## PF3D7_1225300 PIN domain-containing protein, Plasmodium falciparum [Q8I5G4]

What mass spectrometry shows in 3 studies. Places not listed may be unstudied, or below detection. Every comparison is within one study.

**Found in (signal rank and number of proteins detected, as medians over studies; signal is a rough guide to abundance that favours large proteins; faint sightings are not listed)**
cultured cells: #2200 of 3500 (1 study)
asexual blood stage (Plasmodium falciparum with Homo sapiens): #3600 of 5900 (1 study)

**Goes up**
Plasmodium falciparum parasites in cultured human red blood cells, whole cell lysate; GID2 knockout vs wild type: 2.1x (n=5)
Plasmodium falciparum gametocytes in cultured human red blood cells; GD1 knockout vs wild type, day 5: 1.8x (n=5)